## CUTA Protein CutA, chloroplastic, Arabidopsis thaliana

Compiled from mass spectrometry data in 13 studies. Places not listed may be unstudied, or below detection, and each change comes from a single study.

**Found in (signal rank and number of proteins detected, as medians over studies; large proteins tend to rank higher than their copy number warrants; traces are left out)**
* dry seed  #1400 of 2800 (1 study)
* leaf  #1900 of 3500 (2 studies, 1600 to 2300)
* whole plant  #2300 of 4900 (3 studies, 1900 to 2400)
* seedling  #2800 of 6100 (5 studies, 1400 to 4000)
* seed  #3400 of 7800 (1 study)
* leaf epidermis (Arabidopsis thaliana with Fusarium graminearum)  #2300 of 3600 (1 study)
* leaf epidermis  #2500 of 3700 (1 study)

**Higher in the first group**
* Arabidopsis thaliana plants | nitrogen starvation vs control with nitrogen, in atg5 knockout | 1.5x (n=4)
* Arabidopsis thaliana plants | carbon starvation vs control with carbon, in atg7 knockout | 1.6x (n=4)
* Arabidopsis thaliana plants | nitrogen starvation vs control with nitrogen, in atg7 knockout | 1.9x (n=4)
* Arabidopsis thaliana plants | carbon starvation vs control with carbon, in atg8 nine-gene mutant | 1.7x (n=4)
* Arabidopsis thaliana plants | nitrogen starvation vs control with nitrogen, in atg8 nine-gene mutant | 1.6x (n=4)